Title: TRL1 – tRNA ligase in Saccharomyces cerevisiae [P09880]

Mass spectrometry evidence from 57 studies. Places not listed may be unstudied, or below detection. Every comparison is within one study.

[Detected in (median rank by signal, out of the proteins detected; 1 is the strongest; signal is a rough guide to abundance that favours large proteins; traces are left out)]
- cultured cells [#1500 of 3600 (52 studies, middle half 1400 to 1900)]

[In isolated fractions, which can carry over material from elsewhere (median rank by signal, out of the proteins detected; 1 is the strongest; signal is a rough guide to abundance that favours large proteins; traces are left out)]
- cultured cells, cytosol [#340 of 2600 (1 study)]
- cultured cells, chromatin [#1100 of 4300 (2 studies, 920 to 1300)]

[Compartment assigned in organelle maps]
- cytosol [yeast cells]

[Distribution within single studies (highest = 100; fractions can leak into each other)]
- fractions of cultured cells: whole 100, crude membranes 31, carbonate-washed membranes 25, ER membranes, Rtn1 immunoisolation 21
- fractions of cultured cells: cytosol 100, 3,000 g pellet 17, 1,000 g pellet 10, 12,000 g pellet 9, down to 78,000 g pellet 7

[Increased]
- 42 °C for 30 min vs 25 °C, control strain — Saccharomyces cerevisiae anchor-away strain cells — 2× (n=3)
- 42 °C for 30 min vs 25 °C, Hsf1-depleted Msn2/4-deleted cells — Saccharomyces cerevisiae anchor-away strain cells — 3.8× (n=3)
- Hsf1 depletion with Msn2/Msn4 deletion vs control strain, at 42 °C for 30 min — Saccharomyces cerevisiae anchor-away strain cells — 1.9× (n=3)

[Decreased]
- 46 °C for 30 min vs 25 °C — soluble fraction of Saccharomyces cerevisiae cultures — quantified only in 25 °C (n=3)
- Hsf1 depletion with Msn2/Msn4 deletion vs wild type, at 42 °C for 60 min — Saccharomyces cerevisiae cells — quantified only in WT soluble 42C (n=3)

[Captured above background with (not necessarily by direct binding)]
- FLAG-tagged Jlp2 pull-down vs HA-tagged Jlp2 control — anti-FLAG pull-downs from Saccharomyces cerevisiae cells — 13× (n=4)

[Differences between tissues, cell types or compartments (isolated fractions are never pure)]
- Elo3-isolated ER membranes vs whole cell lysate — Saccharomyces cerevisiae cells expressing Elo3 bait grown in SCD complete medium — 2.9× lower (n=3)
- Rtn1-isolated ER membranes vs whole cell lysate — Saccharomyces cerevisiae cells expressing Rtn1 bait grown in SCD complete medium — 3.5× lower (n=3)